Title: Homo sapiens N-acylethanolamine-hydrolyzing acid amidase (NAAA)

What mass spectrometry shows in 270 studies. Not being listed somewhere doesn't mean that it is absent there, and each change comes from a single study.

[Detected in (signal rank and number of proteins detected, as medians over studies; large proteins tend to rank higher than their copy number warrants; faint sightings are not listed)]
* intermediate monocytes; rank 930 of 4100 (1 study)
* intestine; rank 880 of 2600 (1 study)
* iPSC-derived microglia; rank 1400 of 6700 (2 studies, 1300 to 1600)
* NCI-H660 cells; rank 1700 of 9500 (1 study)
* jejunal mucosa; rank 1500 of 6400 (1 study)
* carotid artery; rank 870 of 2200 (1 study)
* jejunal enterocytes; rank 1600 of 6200 (1 study)
* vertebra; rank 1600 of 5700 (1 study)
* rectal cancer; rank 1400 of 4000 (1 study)
* peripheral blood mononuclear cells; rank 1800 of 6100 (4 studies, 1500 to 2000)
* CD8+ T cells; rank 1200 of 2600 (1 study)
* pelvis; rank 1700 of 5400 (1 study)
* memory T cells; rank 1800 of 5500 (1 study)
* mobilized peripheral blood CD34+ cells; rank 2200 of 8300 (1 study)
* CD4+CCR6+ T cells; rank 1700 of 5000 (1 study)
* regulatory T cells; rank 1300 of 3100 (1 study)
* hepatocytes; rank 1500 of 3800 (6 studies, 1200 to 1600)
* skull; rank 1600 of 4200 (2 studies, 1500 to 1600)
* pancreatic stroma; rank 1800 of 5300 (1 study)
* conventional CD4+ T cells; rank 1400 of 3000 (1 study)
* CD3+ T cells; rank 1400 of 3100 (1 study)
* leukemic stem/progenitor cells; rank 2300 of 7800 (1 study)
* bronchoalveolar lavage fluid; rank 1800 of 4600 (1 study)
* LNCaP cells; rank 2000 of 6100 (6 studies, 1100 to 2600)
* urine; rank 1300 of 2200 (2 studies, 1100 to 1400)
* monocyte-derived macrophages; rank 2000 of 5800 (5 studies, 2000 to 4500)
* prostate tumor orthograft (Homo sapiens with Mus musculus); rank 1500 of 3000 (1 study)
* TT cells; rank 2400 of 8100 (1 study)
* liver; rank 1900 of 4900 (15 studies, middle half 1700 to 2200)
* exocrine pancreas; rank 2100 of 5800 (2 studies, 1800 to 2400)
* primary hepatocytes; rank 2000 of 5400 (2 studies, 1500 to 2500)
* pancreatic islets; rank 2300 of 6900 (1 study)
* chronic lymphocytic leukemia cells; rank 1700 of 3800 (3 studies, 1100 to 2600)
* colorectal tumor; rank 2500 of 8000 (2 studies, 390 to 4700)
* exocrine pancreas parenchyma; rank 2200 of 5900 (1 study)
* adrenal gland; rank 2400 of 6900 (2 studies, 1700 to 3200)
* naive T cells; rank 2200 of 5400 (1 study)
* intestinal organoid monolayers (Homo sapiens with microbial community); rank 2400 of 6300 (1 study)
* macrophages; rank 1900 of 3600 (2 studies, 1100 to 2700)
* CD8+ T cell clones; rank 1700 of 2800 (1 study)
* AML blasts; rank 2400 of 5800 (2 studies, 2200 to 2700)
* breast tumor; rank 2200 of 4600 (3 studies, 1900 to 2200)
* bile duct; rank 2200 of 4600 (1 study)
* VCaP cells; rank 2600 of 6300 (2 studies, 2400 to 2800)
* kidney; rank 2300 of 4700 (2 studies, 2000 to 2600)
* colon; rank 2300 of 4800 (3 studies, 2300 to 3700)
* vertebra bone marrow; rank 2500 of 5400 (1 study)
* skin; rank 1900 of 3200 (2 studies, 290 to 3600)
* BLM cells; rank 3000 of 7700 (1 study)
* CD4+ CAR-T cells; rank 2500 of 5100 (1 study)
* lung; rank 3300 of 8800 (3 studies, 2600 to 3700)
* colon goblet cells; rank 2900 of 6800 (1 study)
* THP-1 cells; rank 2800 of 6100 (4 studies, 590 to 3300)
* colon mucosa; rank 2500 of 4600 (2 studies, 2200 to 2700)
* cardiac fibroblasts; rank 2300 of 3900 (1 study)
* ileum; rank 2200 of 3500 (1 study)
* SK-MEL-147 cells; rank 3300 of 8000 (1 study)
* MCF7 and T47D cells; rank 3200 of 7400 (1 study)
* IMR-90 cells; rank 3200 of 7500 (1 study)
* acute myeloid leukemia cells; rank 2500 of 4300 (1 study)
* OV231 cells; rank 3200 of 7200 (1 study)
* hepatocyte spheroids; rank 2100 of 3100 (1 study)
* AML cells; rank 3000 of 6300 (2 studies, 2800 to 3300)
* jejunal enteroids; rank 3200 of 6700 (1 study)
* monocytes; rank 2300 of 3400 (1 study)
* HMy2.C1R cells; rank 3500 of 7700 (1 study)
* occipital artery; rank 2600 of 4200 (1 study)
* kidney cortex; rank 3200 of 6200 (1 study)
* stratum corneum; rank 2400 of 3500 (1 study)
* melanoma; rank 3500 of 7300 (1 study)
* heart; rank 2700 of 4400 (1 study)
* peripheral blood leukemia cells; rank 3100 of 5600 (3 studies, 2700 to 3400)
* LPS141 cells; rank 3700 of 8200 (1 study)
* T cells; rank 3000 of 5300 (2 studies, 2800 to 3100)
* pelvis bone marrow; rank 3000 of 5500 (1 study)
* HAP1 cells; rank 3500 of 7200 (8 studies, middle half 2700 to 3800)
* CD4+ T cells; rank 3600 of 7700 (2 studies, 2700 to 4600)
* temporal artery; rank 2700 of 4200 (1 study)
* kidney tubulointerstitium; rank 3400 of 6800 (1 study)
* iPSC-derived cardiomyocytes; rank 3400 of 6500 (1 study)
* peripheral blood AML blasts; rank 3100 of 5500 (1 study)
* mesangial cells; rank 3500 of 6800 (1 study)
* HL-60 cells; rank 3300 of 5900 (1 study)
* induced neurons; rank 3700 of 7600 (1 study)
* NCI-H2030 cells; rank 3800 of 7900 (1 study)
* peripheral blood leukocytes; rank 2800 of 4100 (1 study)
* cancer-associated fibroblasts; rank 3500 of 6700 (2 studies, 2600 to 4400)
* MV4-11 cells; rank 3700 of 7400 (3 studies, 3200 to 5600)
* colon organoids; rank 3800 of 7500 (1 study)
* pleura; rank 3200 of 5500 (1 study)
* TEX cells; rank 3600 of 6800 (1 study)
* LNCaP AI cells; rank 3600 of 6700 (1 study)
* pancreas; rank 3500 of 6200 (3 studies, 1600 to 3700)
* cardiac organoids; rank 3600 of 6600 (1 study)
* skull bone marrow; rank 3000 of 4300 (1 study)
* cancer cell lines; rank 3800 of 6900 (2 studies, 3600 to 3900)
* Ramos cells; rank 3800 of 6800 (1 study)
* LS180 cells; rank 4800 of 11000 (1 study)
* carotid atherosclerotic plaque; rank 3100 of 4400 (1 study)
* liver metastasis; rank 3900 of 7000 (1 study)
* liver sinusoidal endothelial cells; rank 3800 of 6800 (1 study)
* A431 cells; rank 4100 of 7900 (1 study)
* metastatic pancreatic ductal adenocarcinoma tumor; rank 3900 of 7000 (1 study)
* prostate cancer organoids; rank 4000 of 7100 (1 study)
* CD8+ CAR-T cells; rank 3800 of 6400 (1 study)
* KBM-7 cells; rank 4100 of 7500 (1 study)
* prostate cancer cells; rank 4700 of 9600 (1 study)
* dentate gyrus; rank 3400 of 4900 (1 study)
* EOL-1 cells; rank 3700 of 5900 (1 study)
* cerebral cortex; rank 3800 of 6100 (2 studies, 2800 to 4700)
* SK-MEL-2 cells; rank 4300 of 8000 (1 study)
* 22Rv1 cells; rank 4100 of 7000 (2 studies, 3400 to 4800)
* PC-3 cells; rank 4600 of 9000 (1 study)
* iPSC-derived macrophages; rank 4700 of 9100 (1 study)
* OCI-AML3 cells; rank 3800 of 6000 (1 study)
* NCI-H1975 cells; rank 4400 of 7900 (1 study)
* thoracic aorta; rank 4000 of 6800 (1 study)
* SEM cells; rank 4500 of 8100 (1 study)
* sperm; rank 4100 of 6800 (2 studies, 3500 to 4700)
* BT-474 cells; rank 4400 of 8000 (2 studies, 3300 to 5600)
* pancreatic tumor; rank 4500 of 8200 (2 studies, 4300 to 4800)
* choroid plexus organoids; rank 4000 of 6300 (1 study)
* Flp-In T-REx 293 cells; rank 4600 of 8300 (1 study)
* A2780 cells; rank 4300 of 7300 (1 study)
* OE33 cells; rank 3700 of 5500 (1 study)
* lung tumor; rank 4200 of 6800 (2 studies, 3600 to 4800)
* interventricular septum; rank 3800 of 5400 (1 study)
* cardiac endothelial cells; rank 4700 of 8400 (1 study)
* patient-derived tumoroids; rank 4200 of 6600 (1 study)
* SUM159PT cells; rank 4200 of 6400 (1 study)
* MCF-7 cells; rank 4500 of 7600 (6 studies, 3200 to 4800)
* SK-N-BE(2) cells; rank 4500 of 7600 (1 study)
* MEG-01 cells; rank 4500 of 7400 (1 study)
* T47D cells; rank 4200 of 6400 (2 studies, 3900 to 4400)
* Jurkat cells; rank 4500 of 7500 (4 studies, 3100 to 5500)
* OCI-AML5 cells; rank 4000 of 5900 (1 study)
* pancreatic neuroendocrine neoplasm; rank 4400 of 7000 (1 study)
* MDA-MB-231 cells; rank 5200 of 9400 (3 studies, 3900 to 5900)
* HepG2 cells; rank 4500 of 7200 (4 studies, 2500 to 5300)
* cholangiocytes; rank 4600 of 7500 (1 study)
* ovarian tumor; rank 4700 of 7700 (2 studies, 4100 to 5300)
* OV81.2 cells; rank 4600 of 7200 (1 study)
* HEK293 cells; rank 5100 of 8700 (7 studies, 4400 to 6700)
* colorectal cancer organoids; rank 4300 of 6200 (1 study)
* skin organoid epidermis; rank 4600 of 7100 (1 study)
* transplanted colon organoids; rank 4500 of 6700 (1 study)
* NCI-H929 cells; rank 5100 of 8500 (1 study)
* 1BR3-hTERT cells; rank 4700 of 7400 (1 study)
* mammary xenograft tumor (Homo sapiens with Mus musculus); rank 5000 of 8100 (1 study)
* lung endothelial cells; rank 5100 of 8500 (1 study)
* placenta barrier model; rank 4600 of 7000 (1 study)
* K562 cells; rank 4900 of 7800 (2 studies, 4500 to 5300)
* umbilical vein endothelial cells; rank 4600 of 6700 (1 study)
* microglia; rank 4800 of 7200 (1 study)
* H441 cells; rank 5000 of 7600 (1 study)
* SK-MEL-28 cells; rank 5900 of 11000 (1 study)
* Merkel cell carcinoma xenograft tumor (Homo sapiens with Mus musculus); rank 5900 of 11000 (1 study)
* liver endothelial cells; rank 5300 of 8400 (1 study)
* cultured cancer cells; rank 5200 of 8300 (1 study)
* blood outgrowth endothelial cells; rank 5200 of 8300 (1 study)
* endothelial colony forming cells; rank 5300 of 8300 (1 study)
* glioblastoma; rank 5200 of 8300 (2 studies, 4400 to 6000)
* N/TERT-1 keratinocytes; rank 4800 of 6900 (1 study)
* HT-29 cells; rank 5000 of 7500 (1 study)
* CD34+ hematopoietic stem/progenitor cells; rank 4900 of 7000 (1 study)
* HEK293T cells; rank 5500 of 9000 (2 studies, 4900 to 6200)
* JJN-3 cells; rank 5400 of 8400 (1 study)
* MCF10A cells; rank 5200 of 7800 (2 studies, 4200 to 6300)
* Huh7 cells; rank 6000 of 10000 (2 studies, 5400 to 6600)
* A549 cells; rank 5600 of 8800 (2 studies, 4700 to 6500)
* kidney endothelial cells; rank 5500 of 8500 (1 study)
* LP-1 cells; rank 5400 of 8100 (1 study)
* HCT116 cells; rank 5500 of 8500 (2 studies, 4400 to 6700)
* PSN1 cells; rank 5700 of 8900 (1 study)
* OCI-Ly1 cells; rank 5400 of 7900 (1 study)
* MEL202 R625G-DEG cells; rank 5500 of 7900 (1 study)
* OPM-2 cells; rank 5600 of 8100 (1 study)
* aortic endothelial cells; rank 5800 of 8600 (1 study)
* HUVEC; rank 6100 of 8900 (2 studies, 5700 to 6400)
* lymphoma cell lines; rank 6200 of 9100 (1 study)
* T-REx-293 cells; rank 6200 of 8900 (1 study)

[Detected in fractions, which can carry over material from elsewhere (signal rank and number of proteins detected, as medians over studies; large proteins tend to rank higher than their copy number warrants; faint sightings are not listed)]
* A549 cells, late endosomes (Homo sapiens with Influenza A virus); rank 710 of 7200 (1 study)

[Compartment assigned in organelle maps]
* lysosome; iNeurons, CFBE41o- cells
* mitochondrion (UniProt gives lysosome and membrane); NCI-H727 cells
* cytosol (UniProt gives lysosome and membrane); SGBS preadipocytes

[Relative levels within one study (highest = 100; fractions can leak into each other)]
* prostate cancer cell lines 100, haematopoietic and lymphoid cancer cell lines 47, breast cancer cell lines 39, lung cancer cell lines 35, down to autonomic ganglia cancer cell lines 13
* HCC1569 cells 100, HCC1954 cells 66, LCC2 cells 59, HCC1187 cells 56, down to BT-549 cells 34
* T47D cells 100, HCC1419 cells 65, MCF7 cells 36, HCC38 cells 35, down to BT-20 cells 25
* HCC1599 cells 100, HCC2157 cells 95, MDA-MB-453 cells 95, HCC1937 cells 57, down to BT-549 cells 29
* hepatocytes 100, Kupffer cells 94, liver sinusoidal endothelial cells 6, hepatic stellate cells 2
* TALL-104 cells 100, ALL-PO cells 45, CCRF-HSB-2 cells 43, NALM-16 cells 41, down to COG-LL-332h cells 14
* TT cells 100, SU.86.86 cells 5
* BLM cells 100, MCF7 cells 95, Jurkat cells 90, SK-MEL-147 cells 87, down to K562 cells 39
* LNCaP cells 100, MCF7 cells 19, K562 cells 10, Jurkat cells 6, down to GAMG cells 1
* NOMO-1 cells 100, MOLM-16 cells 35, K562 cells 7
* fractions of HEK293T cells: REEP5-positive ER membrane vesicles 100, microsomes 18, whole 10
* fractions of HEK293T cells: SEC61b-positive ER membrane vesicles 100, microsomes 21, whole 12

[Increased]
* 22Rv1 prostate cancer cells vs benign RWPE-1 cells, both in MEM — human 22Rv1 prostate cancer cells vs human RWPE-1 benign prostate epithelial cells — 3-fold (n=3)
* SARS-CoV-2 infection vs mock — primary human brain astrocytes cultured from healthy cortical tissue — 1.4-fold (n=3)
* HIV-1 and SARS-CoV-2 co-infection vs mock — primary human brain astrocytes cultured from healthy cortical tissue — 1.5-fold (n=3)
* c9+FTLD-TDP vs healthy control — brain tissue from human donors — 1.7-fold (n=10)
* FBL knockdown vs scrambled control, 96 h — cultured human cells — 1.4-fold (n=3)
* doxycycline-induced EWSR1-FLI1 knockdown vs untreated — human EW-1 Ewing sarcoma cells with doxycycline-inducible EWSR1-FLI1 shRNA — 1.8-fold (n=3)
* non-peripartum cardiomyopathy vs healthy donors — left ventricular myocardium of adult women — 1.4-fold (n=4)
* chronic heat stress 39 °C for 4 days vs 37 °C, wild type — human HEK293T cells — 2.2-fold (n=3)
* chronic heat stress 39 °C for 4 days vs 37 °C, Hsp90β knockout — human HEK293T cells — 1.7-fold (n=3)
* NCGC-6782 (1 µM, 24 h) vs DMSO — human HT-1080 cells — 34-fold (n=4)
* Inflachromene (5 days) vs untreated — proliferative early-passage human IMR90 lung fibroblasts — 1.7-fold (n=3)
* day 1 vs day 0 of neuronal differentiation — H9 human embryonic stem cells differentiating into induced neurons by NGN2 induction — 3.4-fold (n=2)
* day 2 vs day 0 of neuronal differentiation — H9 human embryonic stem cells differentiating into induced neurons by NGN2 induction — 3.6-fold (n=2)
* day 4 vs day 0 of neuronal differentiation — H9 human embryonic stem cells differentiating into induced neurons by NGN2 induction — 3.3-fold (n=2)
* day 6 vs day 0 of neuronal differentiation — H9 human embryonic stem cells differentiating into induced neurons by NGN2 induction — 2.4-fold (n=2)
* day 8 vs day 0 of neuronal differentiation — H9 human embryonic stem cells differentiating into induced neurons by NGN2 induction — 1.4-fold (n=2)
* day 7 of neuronal induction vs undifferentiated iPSCs — human iPSC-derived cells carrying doxycycline-inducible NGN2, cultured feeder-free — 6.9-fold (n=3)
* day 14 of neuronal induction vs undifferentiated iPSCs — human iPSC-derived cells carrying doxycycline-inducible NGN2, cultured feeder-free — 6.3-fold (n=3)
* day 60 vs day 5 of maturation, cTnC D65A mutant — human iPSC-derived cardiomyocytes — 9-fold (n=3)
* day 17 of differentiation vs day 0 — human induced pluripotent stem cells differentiated into keratinocytes in culture — 1.6-fold (n=5)
* day 3 of neuronal differentiation vs undifferentiated iPSCs — human KOLF2.1J iPSCs differentiated into neurons in culture — quantified only in day 3 (n=5)
* apical-out suspension culture vs Matrigel culture, both in differentiation medium for 6 days — human jejunal enteroids derived from adult stem cells — 3.4-fold (n=4)
* apalutamide-resistant vs parental — human LNCaP prostate cancer cells grown as 3D organoids in matrix — 1.5-fold (n=4)
* LNCaP prostate cancer cells vs benign RWPE-1 cells, both in MEM — human LNCaP prostate cancer cells vs human RWPE-1 benign prostate epithelial cells — 9.6-fold (n=3)
* 10 nM R1881 vs ethanol vehicle — human LNCaP cells grown in charcoal-stripped serum medium — 2-fold (n=3)
* tamoxifen-resistant (TAMR) vs parental, both serum-starved and unstimulated — human MCF7 breast cancer cells — 1.6-fold (n=3)
* tamoxifen-resistant (TAMR) cells with 4-hydroxytamoxifen vs parental cells in normal medium — human MCF7 breast cancer cells — 1.5-fold (n=3)
* ALKAL2 with lorlatinib vs ALKAL2 alone, 24 h — human NB1 neuroblastoma cells — 1.5-fold (n=2)
* radioresistant OE33R vs parental radiosensitive OE33P — human OE33 oesophageal adenocarcinoma cells — 1.7-fold (n=4)
* RMC-7977 (24 h) vs DMSO — human PANC-1 pancreatic cancer cells — 1.8-fold (n=3)
* RMC-7977 (168 h) vs DMSO — human PANC-1 pancreatic cancer cells — 5.5-fold (n=3)
* MVA infection (12 h) vs mock-infected (12 h) — PMA-differentiated human THP-1 macrophages — 1.3-fold (n=2)
* MVA infection with cytosine arabinoside (12 h) vs mock-infected (12 h) — PMA-differentiated human THP-1 macrophages — 1.3-fold (n=2)
* 2% DMSO vs N2B27 medium without DMSO — human naive pluripotent stem cells differentiated in 2D culture toward trophectoderm — 1.8-fold
* aging vs control — human WI-38 fibroblast cells — 2.4-fold

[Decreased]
* term vs second trimester gestation — extracellular vesicles isolated from human amniotic fluid — 2.3-fold (n=6)
* EBV infection (2 days) vs uninfected — primary B cells isolated from human peripheral blood and cultured — 2.2-fold (n=3)
* EBV infection (4 days) vs uninfected — primary B cells isolated from human peripheral blood and cultured — 4.3-fold (n=3)
* EBV infection (7 days) vs uninfected — primary B cells isolated from human peripheral blood and cultured — 5.3-fold (n=3)
* EBV infection (14 days) vs uninfected — primary B cells isolated from human peripheral blood and cultured — 6.3-fold (n=3)
* EBV infection (28 days) vs uninfected — primary B cells isolated from human peripheral blood and cultured — 7.2-fold (n=3)
* 48 h after BCR stimulation vs before stimulation — primary chronic lymphocytic leukemia B cells from peripheral blood of patients, cultured ex vivo — 1.8-fold (n=6)
* 96 h after BCR stimulation vs before stimulation — primary chronic lymphocytic leukemia B cells from peripheral blood of patients, cultured ex vivo — 2.4-fold (n=6)
* colorectal cancer tumor vs adjacent normal tissue — colon tissue from colorectal cancer patients — 2.6-fold (n=45)
* colorectal adenocarcinoma vs matched benign colonic mucosa — colorectal adenocarcinoma tissue of colorectal cancer patients vs colonic mucosa of colorectal cancer patients — 1.7-fold (n=15)
* STIL vs FOXJ1-negative epithelium — laser-microdissected epithelial cells from human fallopian tube lesions and high-grade serous carcinoma — 1.9-fold (n=8)
* invasive carcinoma vs FOXJ1-negative epithelium — laser-microdissected epithelial cells from human fallopian tube lesions and high-grade serous carcinoma — 1.7-fold (n=6)
* FLAG-UPF3A overexpression vs wild type — human HEK293 cells — quantified only in wild type (n=4)
* LYSET knockout vs wild type — lysosomes purified from human HEK293T cells — 4.4-fold (n=3)
* Torin2 (24 h) vs DMSO — human HMC3 microglial cells — 2.8-fold (n=3)
* iPSC 201B7 vs parental dermal fibroblasts — human induced pluripotent stem cells 201B7 vs human dermal fibroblasts HDF1388 in culture — 5.2-fold (n=3)
* passage 0 vs day 17 of differentiation — human induced pluripotent stem cells differentiated into keratinocytes in culture — 1.6-fold (n=5)
* hepatocellular carcinoma tumor vs adjacent non-tumor tissue — liver tissue from patients with hepatocellular carcinoma — 3.4-fold (n=124)
* lymphocyte-rich hepatocellular carcinoma vs adjacent normal tissue — formalin-fixed paraffin-embedded liver tissue from patients with hepatocellular carcinoma — 1.7-fold (n=13)
* M1 macrophages vs monocytes — monocyte-derived myeloid cells from healthy human blood donors vs monocytes from healthy human blood donors — 3.6-fold (n=3)
* M2 macrophages vs monocytes — monocyte-derived myeloid cells from healthy human blood donors vs monocytes from healthy human blood donors — 3.6-fold (n=3)
* 100 nM crenolanib vs DMSO control — human MOLM-14 acute myeloid leukemia cells — 1.5-fold (n=3)
* CAF-induced MDSC vs immature dendritic cells — monocyte-derived myeloid cells from healthy human blood donors — 3.8-fold (n=3)
* 5 uM brequinar (7 days) vs DMSO — human PaTu-8902 pancreatic cancer cells — 2.5-fold (n=3)
* JNJ-64619178 plus indisulam (96 h) vs DMSO — human PSN1 pancreatic cancer cells — 2.1-fold (n=8)
* day 3 vs day 0 of neuronal induction, 2D culture — human ReNcell neural stem cells differentiated into neurons — 1.6-fold (n=2)
* day 8 vs day 0 of neuronal induction, 2D culture — human ReNcell neural stem cells differentiated into neurons — 2.3-fold (n=2)
* day 18 vs day 0 of neuronal induction, 2D culture — human ReNcell neural stem cells differentiated into neurons — 1.9-fold (n=2)
* day 8 vs day 0 of neuronal induction, 3D culture — human ReNcell neural stem cells differentiated into neurons — 1.8-fold (n=2)
* day 18 vs day 0 of neuronal induction, 3D culture — human ReNcell neural stem cells differentiated into neurons — 1.7-fold (n=2)
* reconditioning with whole blood vs decellularized — tissue-engineered human veins — 1.5-fold (n=15)

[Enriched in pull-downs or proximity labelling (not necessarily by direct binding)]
* E273T envelope pull-down vs control pull-down — anti-FLAG pull-downs from human HaCaT keratinocytes expressing FLAG-tagged dengue virus envelope protein — quantified only in HaCaT E273T (n=3)
* TMEM192-3xHA vs TMEM192-2xFLAG IP, in parental cells — lysosome immunoprecipitations from human 293T cells expressing tagged TMEM192 — quantified only in PAR HA LysoIP (n=4)
* wild-type envelope pull-down vs control pull-down — anti-FLAG pull-downs from human Huh7 cells expressing FLAG-tagged dengue virus envelope protein — quantified only in Huh7 WT E (n=3)
* E273T envelope pull-down vs control pull-down — anti-FLAG pull-downs from human Huh7 cells expressing FLAG-tagged dengue virus envelope protein — quantified only in Huh7 E273T (n=3)

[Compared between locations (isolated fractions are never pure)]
* late vs early endosomes, infected without amphotericin B — Homo sapiens A549 cells — 5.6-fold higher (n=3)
* immune-enriched vs tumor-enriched cellular neighborhood — archival FFPE triple-negative breast cancer tissue, laser-microdissected cellular neighborhoods — 6-fold higher (n=4)
* cancer-associated fibroblasts vs cancer cell lines — Homo sapiens — 2-fold higher (n=3)
* MAIT cells vs non-MAIT CD3+ T cells — FACS-sorted T cell populations from peripheral blood of healthy adult volunteers — 2-fold lower (n=3)
* MAIT cells vs non-MAIT CD8+ T cells — FACS-sorted T cell populations from peripheral blood of healthy adult volunteers — 2.1-fold lower (n=3)
* membrane/organelle fraction vs cytosol, resting cells — Homo sapiens CD4+ T cells — 1.8-fold higher (n=3)
* isolated cerebral vessels vs bulk cortical tissue — cortical brain tissue of healthy adult humans — 4.8-fold higher (n=4)
* FOXJ1-positive vs FOXJ1-negative epithelium — laser-microdissected epithelial cells from human fallopian tube lesions and high-grade serous carcinoma — 1.6-fold higher (n=25)
* hepatic stellate cells vs hepatocytes — Homo sapiens — 33-fold lower (n=3)
* liver sinusoidal endothelial cells vs hepatocytes — Homo sapiens — 17-fold lower (n=3)
* ductal organoids vs exocrine tissue — Homo sapiens — 2.6-fold lower (n=2)